Zgc:175096 protein (znf576.2), Danio rerio

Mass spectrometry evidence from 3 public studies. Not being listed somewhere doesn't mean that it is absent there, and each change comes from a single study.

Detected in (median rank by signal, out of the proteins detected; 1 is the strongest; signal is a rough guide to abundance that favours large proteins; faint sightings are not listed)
embryo [rank 2000 of 7700 (1 study)]
PAC2 cells [rank 2200 of 6400 (1 study)]
liver [rank 3200 of 5200 (1 study)]